== Uncharacterized protein (GLYMA_13G267900), Glycine max [A0A0R0GUI6] ==

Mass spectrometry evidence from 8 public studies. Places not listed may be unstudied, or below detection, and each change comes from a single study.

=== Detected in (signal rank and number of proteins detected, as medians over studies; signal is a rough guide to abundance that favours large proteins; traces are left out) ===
  leaf (Glycine max with Tetranychus urticae) — rank 28 of 840 (1 study)
  root — rank 130 of 5500 (1 study)
  leaf — rank 120 of 1800 (4 studies, 11 to 300)
  seed — rank 210 of 3500 (1 study)
  alternative protein food — rank 270 of 4300 (1 study)
  radicle — rank 300 of 3100 (1 study)

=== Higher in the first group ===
  first trifoliate leaves of soybean (Williams 82) seedlings grown hydroponically | low phosphate vs high phosphate | 2.3-fold (n=3)

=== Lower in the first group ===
  leaves of soybean plants (Glycine max) | Tetranychus urticae infestation (21 days) vs not infested | 2.1-fold (n=3)